Arabidopsis thaliana At1g31160, HISTIDINE TRIAD NUCLEOTIDE-BINDING 2

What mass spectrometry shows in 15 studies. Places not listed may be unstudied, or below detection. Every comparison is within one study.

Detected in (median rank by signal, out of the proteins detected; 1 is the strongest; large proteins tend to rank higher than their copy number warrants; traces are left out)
- leaf; #870 of 2800 (3 studies, 850 to 1400)
- seedling; #1800 of 5200 (6 studies, 1500 to 2300)
- root; #2300 of 7600 (3 studies, 2100 to 4600)
- shoot; #2100 of 6000 (3 studies, 1200 to 2800)
- cultured cells; #2300 of 4700 (2 studies, 1100 to 3600)
- leaf epidermis (Arabidopsis thaliana with Fusarium graminearum); #2100 of 3600 (1 study)
- leaf epidermis; #2400 of 3700 (1 study)

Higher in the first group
- whole seedlings of Arabidopsis thaliana Col-0 grown 3 days in the dark | 72 h white light vs 0 h (etiolated) | 1.7-fold (n=3)
- whole seedlings of Arabidopsis thaliana Col-0 grown 3 days in the dark | 96 h white light vs 0 h (etiolated) | 1.9-fold (n=3)